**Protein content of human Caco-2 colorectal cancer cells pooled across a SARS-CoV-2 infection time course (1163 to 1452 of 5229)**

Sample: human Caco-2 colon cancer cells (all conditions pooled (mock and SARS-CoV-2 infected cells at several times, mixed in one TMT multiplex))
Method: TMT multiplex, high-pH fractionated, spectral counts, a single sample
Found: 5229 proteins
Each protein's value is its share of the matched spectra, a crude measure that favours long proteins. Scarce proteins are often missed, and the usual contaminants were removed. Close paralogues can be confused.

gene	accession	name	share (%)
ANPEP	P15144	Aminopeptidase N	0.022
S100A11	P31949	Protein S100-A11	0.022
NCAPG	Q9BPX3	Condensin complex subunit 3	0.022
TCERG1	O14776	Transcription elongation regulator 1	0.022
GLG1	Q92896	Golgi apparatus protein 1	0.022
FERMT2	Q96AC1	Fermitin family homolog 2	0.022
H2BC5	P58876	Histone H2B type 1-D	0.022
STT3B	Q8TCJ2	Dolichyl-diphosphooligosaccharide--protein glycosyltransferase subunit STT3B	0.022
GLO1	Q04760	Lactoylglutathione lyase	0.022
SUSD2	Q9UGT4	Sushi domain-containing protein 2	0.022
SARG	Q9BW04	Specifically androgen-regulated gene protein	0.022
TM9SF4	Q92544	Transmembrane 9 superfamily member 4	0.022
LCP1	P13796	Plastin-2	0.022
PRKACA	P17612	cAMP-dependent protein kinase catalytic subunit alpha	0.022
FLOT1	O75955	Flotillin-1	0.022
MYO5B	Q9ULV0	Unconventional myosin-Vb	0.022
RPS25	P62851	Small ribosomal subunit protein eS25	0.022
ALDOB	P05062	Fructose-bisphosphate aldolase B	0.022
CAPZA1	P52907	F-actin-capping protein subunit alpha-1	0.022
UQCRFS1	P47985	Cytochrome b-c1 complex subunit Rieske, mitochondrial	0.022
STOM	P27105	Stomatin	0.022
SULT1B1	O43704	Sulfotransferase 1B1	0.022
DIS3	Q9Y2L1	Exosome complex exonuclease RRP44	0.022
WARS1	P23381	Tryptophan--tRNA ligase, cytoplasmic	0.022
POLDIP2	Q9Y2S7	Polymerase delta-interacting protein 2	0.022
IVD	P26440	Isovaleryl-CoA dehydrogenase, mitochondrial	0.022
CLPX	O76031	ATP-dependent clpX-like chaperone, mitochondrial	0.022
ELAVL1	Q15717	ELAV-like protein 1	0.022
PAFAH1B3	Q15102	Platelet-activating factor acetylhydrolase IB subunit alpha1	0.022
NUDT5	Q9UKK9	ADP-sugar pyrophosphatase	0.022
SOD2	P04179	Superoxide dismutase [Mn], mitochondrial	0.022
DNAJC3	Q13217	DnaJ homolog subfamily C member 3	0.022
COPS2	P61201	COP9 signalosome complex subunit 2	0.022
ASAH1	Q13510	Acid ceramidase	0.022
PRPF19	Q9UMS4	Pre-mRNA-processing factor 19	0.022
PABPC4	Q13310	Polyadenylate-binding protein 4	0.022
ATP6V0A1	Q93050	V-type proton ATPase 116 kDa subunit a 1	0.022
BTF3	P20290	Transcription factor BTF3	0.022
ARPC4	P59998	Actin-related protein 2/3 complex subunit 4	0.022
SNX3	O60493	Sorting nexin-3	0.022
RPL34	P49207	Large ribosomal subunit protein eL34	0.021
NUP153	P49790	Nuclear pore complex protein Nup153	0.021
DBI	P07108	Acyl-CoA-binding protein	0.021
HNRNPA0	Q13151	Heterogeneous nuclear ribonucleoprotein A0	0.021
PFDN2	Q9UHV9	Prefoldin subunit 2	0.021
EIF4E	P06730	Eukaryotic translation initiation factor 4E	0.021
RBM12	Q9NTZ6	RNA-binding protein 12	0.021
CDK11B	P21127	Cyclin-dependent kinase 11B	0.021
THOP1	P52888	Thimet oligopeptidase	0.021
NAPRT	Q6XQN6	Nicotinate phosphoribosyltransferase	0.021
MTHFD1L	Q6UB35	Monofunctional C1-tetrahydrofolate synthase, mitochondrial	0.021
TRIP13	Q15645	Pachytene checkpoint protein 2 homolog	0.021
CCDC47	Q96A33	PAT complex subunit CCDC47	0.021
MPST	P25325	3-mercaptopyruvate sulfurtransferase	0.021
PDCD5	O14737	Programmed cell death protein 5	0.021
UMPS	P11172	Uridine 5'-monophosphate synthase	0.021
DIP2B	Q9P265	Disco-interacting protein 2 homolog B	0.021
H1-10	Q92522	Histone H1.10	0.021
APRT	P07741	Adenine phosphoribosyltransferase	0.021
HMOX2	P30519	Heme oxygenase 2	0.021
PPA2	Q9H2U2	Inorganic pyrophosphatase 2, mitochondrial	0.021
IDH3B	O43837	Isocitrate dehydrogenase [NAD] subunit beta, mitochondrial	0.021
G3BP2	Q9UN86	Ras GTPase-activating protein-binding protein 2	0.021
DYNLL1	P63167	Dynein light chain 1, cytoplasmic	0.021
ATP13A1	Q9HD20	Endoplasmic reticulum transmembrane helix translocase	0.021
PICALM	Q13492	Phosphatidylinositol-binding clathrin assembly protein	0.021
ITPRID2	P28290	Protein ITPRID2	0.021
SRI	P30626	Sorcin	0.021
SEC24C	P53992	Protein transport protein Sec24C	0.021
CEBPZ	Q03701	CCAAT/enhancer-binding protein zeta	0.021
VBP1	P61758	Prefoldin subunit 3	0.021
WBP11	Q9Y2W2	WW domain-binding protein 11	0.021
NCLN	Q969V3	BOS complex subunit NCLN	0.021
COLGALT1	Q8NBJ5	Procollagen galactosyltransferase 1	0.021
PPP2R2A	P63151	Serine/threonine-protein phosphatase 2A 55 kDa regulatory subunit B alpha isoform	0.021
IDH2	P48735	Isocitrate dehydrogenase [NADP], mitochondrial	0.021
RBM25	P49756	RNA-binding protein 25	0.021
CASK	O14936	Peripheral plasma membrane protein CASK	0.021
SEC63	Q9UGP8	Translocation protein SEC63 homolog	0.021
ATP1B3	P54709	Sodium/potassium-transporting ATPase subunit beta-3	0.021
SYMPK	Q92797	Symplekin	0.021
HSD17B12	Q53GQ0	Very-long-chain 3-oxoacyl-CoA reductase	0.021
GALE	Q14376	UDP-glucose 4-epimerase	0.021
PROM1	O43490	Prominin-1	0.021
PITPNA	Q00169	Phosphatidylinositol transfer protein alpha isoform	0.021
PLA2G4A	P47712	Cytosolic phospholipase A2	0.021
SVIL	O95425	Supervillin	0.021
ACOT9	Q9Y305	Acyl-coenzyme A thioesterase 9, mitochondrial	0.021
CYRIB	Q9NUQ9	CYFIP-related Rac1 interactor B	0.021
PRKAR2A	P13861	cAMP-dependent protein kinase type II-alpha regulatory subunit	0.021
GLDC	P23378	Glycine dehydrogenase (decarboxylating), mitochondrial	0.021
PRMT5	O14744	Protein arginine N-methyltransferase 5	0.021
DSTN	P60981	Destrin	0.021
CMAS	Q8NFW8	N-acylneuraminate cytidylyltransferase	0.021
SNRPA	P09012	U1 small nuclear ribonucleoprotein A	0.021
MIA3	Q5JRA6	Transport and Golgi organization protein 1 homolog	0.021
ITGB4	P16144	Integrin beta-4	0.021
ADD1	P35611	Alpha-adducin	0.021
AKR1B1	P15121	Aldo-keto reductase family 1 member B1	0.021
TBL1XR1	Q9BZK7	F-box-like/WD repeat-containing protein TBL1XR1	0.021
GOLGA3	Q08378	Golgin subfamily A member 3	0.021
MAOB	P27338	Amine oxidase [flavin-containing] B	0.021
TNS3	Q68CZ2	Tensin-3	0.021
ALDH5A1	P51649	Succinate-semialdehyde dehydrogenase, mitochondrial	0.021
FUS	P35637	RNA-binding protein FUS	0.021
SLC1A5	Q15758	Neutral amino acid transporter B(0)	0.021
WASHC5	Q12768	WASH complex subunit 5	0.021
DIDO1	Q9BTC0	Death-inducer obliterator 1	0.021
PCMT1	P22061	Protein-L-isoaspartate(D-aspartate) O-methyltransferase	0.021
TPM3	P06753	Tropomyosin alpha-3 chain	0.021
PDCD6	O75340	Programmed cell death protein 6	0.021
MVD	P53602	Diphosphomevalonate decarboxylase	0.021
RAP1B	P61224	Ras-related protein Rap-1b	0.021
PAPSS1	O43252	Bifunctional 3'-phosphoadenosine 5'-phosphosulfate synthase 1	0.021
DHX30	Q7L2E3	ATP-dependent RNA helicase DHX30	0.021
CPT1A	P50416	Carnitine O-palmitoyltransferase 1, liver isoform	0.021
WDR11	Q9BZH6	WD repeat-containing protein 11	0.021
POFUT1	Q9H488	GDP-fucose protein O-fucosyltransferase 1	0.021
MLEC	Q14165	Malectin	0.021
HACD3	Q9P035	Very-long-chain (3R)-3-hydroxyacyl-CoA dehydratase 3	0.021
NRDC	O43847	Nardilysin	0.021
PRKAA1	Q13131	5'-AMP-activated protein kinase catalytic subunit alpha-1	0.021
UBQLN2	Q9UHD9	Ubiquilin-2	0.021
NAP1L4	Q99733	Nucleosome assembly protein 1-like 4	0.021
ARFGAP3	Q9NP61	ADP-ribosylation factor GTPase-activating protein 3	0.021
RBM4	Q9BWF3	RNA-binding protein 4	0.021
NUFIP2	Q7Z417	FMR1-interacting protein NUFIP2	0.021
PGP	A6NDG6	Glycerol-3-phosphate phosphatase	0.021
LBR	Q14739	Delta(14)-sterol reductase LBR	0.021
VPS29	Q9UBQ0	Vacuolar protein sorting-associated protein 29	0.021
ECI1	P42126	Enoyl-CoA delta isomerase 1, mitochondrial	0.021
SUPV3L1	Q8IYB8	ATP-dependent RNA helicase SUPV3L1, mitochondrial	0.021
FLII	Q13045	Protein flightless-1 homolog	0.021
EMC1	Q8N766	ER membrane protein complex subunit 1	0.021
ARFIP1	P53367	Arfaptin-1	0.021
KYAT3	Q6YP21	Kynurenine--oxoglutarate transaminase 3	0.021
SMS	P52788	Spermine synthase	0.021
U2AF2	P26368	Splicing factor U2AF 65 kDa subunit	0.021
ATXN10	Q9UBB4	Ataxin-10	0.021
SURF4	O15260	Surfeit locus protein 4	0.021
PPAT	Q06203	Amidophosphoribosyltransferase	0.021
PSMB3	P49720	Proteasome subunit beta type-3	0.02
ADRM1	Q16186	Proteasomal ubiquitin receptor ADRM1	0.02
DDT	P30046	D-dopachrome decarboxylase	0.02
RCN1	Q15293	Reticulocalbin-1	0.02
AGMAT	Q9BSE5	Guanidino acid hydrolase, mitochondrial	0.02
NAPG	Q99747	Gamma-soluble NSF attachment protein	0.02
DNAJB11	Q9UBS4	DnaJ homolog subfamily B member 11	0.02
TGOLN2	O43493	Trans-Golgi network integral membrane protein 2	0.02
CYB5B	O43169	Cytochrome b5 type B	0.02
CMPK1	P30085	UMP-CMP kinase	0.02
CNN3	Q15417	Calponin-3	0.02
HSD17B11	Q8NBQ5	Estradiol 17-beta-dehydrogenase 11	0.02
HNRNPH2	P55795	Heterogeneous nuclear ribonucleoprotein H2	0.02
KPNA2	P52292	Importin subunit alpha-1	0.02
SDF4	Q9BRK5	45 kDa calcium-binding protein	0.02
RPS15	P62841	Small ribosomal subunit protein uS19	0.02
UBE2I	P63279	SUMO-conjugating enzyme UBC9	0.02
RPS28	P62857	Small ribosomal subunit protein eS28	0.02
TST	Q16762	Thiosulfate sulfurtransferase	0.02
GLUL	P15104	Glutamine synthetase	0.02
FAH	P16930	Fumarylacetoacetase	0.02
MAP2K2	P36507	Dual specificity mitogen-activated protein kinase kinase 2	0.02
PAK1	Q13153	Serine/threonine-protein kinase PAK 1	0.02
BSG	P35613	Basigin	0.02
RAC1	P63000	Ras-related C3 botulinum toxin substrate 1	0.02
PTGR1	Q14914	Prostaglandin reductase 1	0.02
COPS3	Q9UNS2	COP9 signalosome complex subunit 3	0.02
CRAT	P43155	Carnitine O-acetyltransferase	0.02
AP2M1	Q96CW1	AP-2 complex subunit mu	0.02
ACBD3	Q9H3P7	Golgi resident protein GCP60	0.02
THOC1	Q96FV9	THO complex subunit 1	0.02
POLDIP3	Q9BY77	Polymerase delta-interacting protein 3	0.02
RNMT	O43148	mRNA cap guanine-N(7) methyltransferase	0.02
CPNE1	Q99829	Copine-1	0.02
ATAD1	Q8NBU5	Outer mitochondrial transmembrane helix translocase	0.02
SCYL1	Q96KG9	N-terminal kinase-like protein	0.02
SNW1	Q13573	SNW domain-containing protein 1	0.02
RFC5	P40937	Replication factor C subunit 5	0.02
FDFT1	P37268	Squalene synthase	0.02
VPS4B	O75351	Vacuolar protein sorting-associated protein 4B	0.02
PPID	Q08752	Peptidyl-prolyl cis-trans isomerase D	0.02
PCYT2	Q99447	Ethanolamine-phosphate cytidylyltransferase	0.02
DNMT1	P26358	DNA (cytosine-5)-methyltransferase 1	0.02
PRPF4	O43172	U4/U6 small nuclear ribonucleoprotein Prp4	0.02
CUL5	Q93034	Cullin-5	0.02
RPRD1B	Q9NQG5	Regulation of nuclear pre-mRNA domain-containing protein 1B	0.02
FDXR	P22570	NADPH:adrenodoxin oxidoreductase, mitochondrial	0.02
SARS1	P49591	Serine--tRNA ligase, cytoplasmic	0.02
PALLD	Q8WX93	Palladin	0.02
MTOR	P42345	Serine/threonine-protein kinase mTOR	0.02
PCCA	P05165	Propionyl-CoA carboxylase alpha chain, mitochondrial	0.02
RSF1	Q96T23	Remodeling and spacing factor 1	0.02
LRP1	Q07954	Prolow-density lipoprotein receptor-related protein 1	0.02
PIK3C2A	O00443	Phosphatidylinositol 4-phosphate 3-kinase C2 domain-containing subunit alpha	0.02
LARS2	Q15031	Leucine--tRNA ligase, mitochondrial	0.02
ITPR1	Q14643	Inositol 1,4,5-trisphosphate-gated calcium channel ITPR1	0.02
RAB3GAP1	Q15042	Rab3 GTPase-activating protein catalytic subunit	0.02
NLRP2	Q9NX02	NACHT, LRR and PYD domains-containing protein 2	0.02
XPO7	Q9UIA9	Exportin-7	0.02
APMAP	Q9HDC9	Adipocyte plasma membrane-associated protein	0.02
GOLGA2	Q08379	Golgin subfamily A member 2	0.019
KIF4A	O95239	Chromosome-associated kinesin KIF4A	0.019
H1-4	P10412	Histone H1.4	0.019
LUZP1	Q86V48	Leucine zipper protein 1	0.019
MICAL3	Q7RTP6	[F-actin]-monooxygenase MICAL3	0.019
SCAF11	Q99590	Protein SCAF11	0.019
ERLIN1	O75477	Erlin-1	0.019
TLN2	Q9Y4G6	Talin-2	0.019
PLXNB2	O15031	Plexin-B2	0.019
ATP2B1	P20020	Plasma membrane calcium-transporting ATPase 1	0.019
PTCD3	Q96EY7	Small ribosomal subunit protein mS39	0.019
YTHDF3	Q7Z739	YTH domain-containing family protein 3	0.019
DBN1	Q16643	Drebrin	0.019
RAB10	P61026	Ras-related protein Rab-10	0.019
TXLNA	P40222	Alpha-taxilin	0.019
LNPEP	Q9UIQ6	Leucyl-cystinyl aminopeptidase	0.019
CSNK1A1	P48729	Casein kinase I isoform alpha	0.019
SKIC8	Q9GZS3	Superkiller complex protein 8	0.019
SKIC2	Q15477	Superkiller complex protein 2	0.019
SWAP70	Q9UH65	Switch-associated protein 70	0.019
HNMT	P50135	Histamine N-methyltransferase	0.019
TM9SF2	Q99805	Transmembrane 9 superfamily member 2	0.019
CYCS	P99999	Cytochrome c	0.019
NACA	Q13765	Nascent polypeptide-associated complex subunit alpha	0.019
FKBP10	Q96AY3	Peptidyl-prolyl cis-trans isomerase FKBP10	0.019
FTSJ3	Q8IY81	pre-rRNA 2'-O-ribose RNA methyltransferase FTSJ3	0.019
P4HA2	O15460	Prolyl 4-hydroxylase subunit alpha-2	0.019
SLK	Q9H2G2	STE20-like serine/threonine-protein kinase	0.019
ESYT2	A0FGR8	Extended synaptotagmin-2	0.019
ILK	Q13418	Scaffold protein ILK	0.019
ARID3A	Q99856	AT-rich interactive domain-containing protein 3A	0.019
ATP5ME	P56385	ATP synthase F(0) complex subunit e, mitochondrial	0.019
PDCD4	Q53EL6	Programmed cell death protein 4	0.019
WDR12	Q9GZL7	Ribosome biogenesis protein WDR12	0.019
TRIP12	Q14669	E3 ubiquitin-protein ligase TRIP12	0.019
TARDBP	Q13148	TAR DNA-binding protein 43	0.019
LIG3	P49916	DNA ligase 3	0.019
LAMC1	P11047	Laminin subunit gamma-1	0.019
CHMP2B	Q9UQN3	Charged multivesicular body protein 2b	0.019
TIMM44	O43615	Mitochondrial import inner membrane translocase subunit TIM44	0.019
BAG6	P46379	Large proline-rich protein BAG6	0.019
RPAP3	Q9H6T3	RNA polymerase II-associated protein 3	0.019
CUL2	Q13617	Cullin-2	0.019
ACAD9	Q9H845	Complex I assembly factor ACAD9, mitochondrial	0.019
RMDN3	Q96TC7	Regulator of microtubule dynamics protein 3	0.019
PDE12	Q6L8Q7	2',5'-phosphodiesterase 12	0.019
VAV2	P52735	Guanine nucleotide exchange factor VAV2	0.019
NUDT21	O43809	Cleavage and polyadenylation specificity factor subunit 5	0.019
VTA1	Q9NP79	Vacuolar protein sorting-associated protein VTA1 homolog	0.019
AKAP1	Q92667	A-kinase anchor protein 1, mitochondrial	0.019
FMR1	Q06787	Fragile X messenger ribonucleoprotein 1	0.019
PRPF3	O43395	U4/U6 small nuclear ribonucleoprotein Prp3	0.018
SLC25A11	Q02978	Mitochondrial 2-oxoglutarate/malate carrier protein	0.018
NPLOC4	Q8TAT6	Nuclear protein localization protein 4 homolog	0.018
STK26	Q9P289	Serine/threonine-protein kinase 26	0.018
STBD1	O95210	Starch-binding domain-containing protein 1	0.018
HOOK1	Q9UJC3	Protein Hook homolog 1	0.018
FAM50A	Q14320	Protein FAM50A	0.018
RTF1	Q92541	RNA polymerase-associated protein RTF1 homolog	0.018
SNU13	P55769	NHP2-like protein 1	0.018
CHERP	Q8IWX8	Calcium homeostasis endoplasmic reticulum protein	0.018
NADK2	Q4G0N4	NAD kinase 2, mitochondrial	0.018
AIP	O00170	AH receptor-interacting protein	0.018
CPNE3	O75131	Copine-3	0.018
MRTO4	Q9UKD2	mRNA turnover protein 4 homolog	0.018
CLIC4	Q9Y696	Chloride intracellular channel protein 4	0.018
GALK2	Q01415	N-acetylgalactosamine kinase	0.018
RRS1	Q15050	Ribosome biogenesis regulatory protein homolog	0.018
ARHGEF1	Q92888	Rho guanine nucleotide exchange factor 1	0.018
PSMB6	P28072	Proteasome subunit beta type-6	0.018
SEC61A1	P61619	Protein transport protein Sec61 subunit alpha isoform 1	0.018
GATD3	P0DPI2	Glutamine amidotransferase-like class 1 domain-containing protein 3, mitochondrial	0.018
GTPBP1	O00178	GTP-binding protein 1	0.018
GALNT7	Q86SF2	N-acetylgalactosaminyltransferase 7	0.018
RAD21	O60216	Double-strand-break repair protein rad21 homolog	0.018
ARHGAP17	Q68EM7	Rho GTPase-activating protein 17	0.018
CYP51A1	Q16850	Lanosterol 14-alpha demethylase	0.018
MAGOH	P61326	Protein mago nashi homolog	0.018
HIBADH	P31937	3-hydroxyisobutyrate dehydrogenase, mitochondrial	0.018
USP10	Q14694	Ubiquitin carboxyl-terminal hydrolase 10	0.018
PDPR	Q8NCN5	Pyruvate dehydrogenase phosphatase regulatory subunit, mitochondrial	0.018
PGAM5	Q96HS1	Serine/threonine-protein phosphatase PGAM5, mitochondrial	0.018
KYNU	Q16719	Kynureninase	0.018
HSPG2	P98160	Basement membrane-specific heparan sulfate proteoglycan core protein	0.018
STAT3	P40763	Signal transducer and activator of transcription 3	0.018
WDR3	Q9UNX4	WD repeat-containing protein 3	0.018
ENAH	Q8N8S7	Protein enabled homolog	0.018
DOCK5	Q9H7D0	Dedicator of cytokinesis protein 5	0.018
PBRM1	Q86U86	Protein polybromo-1	0.018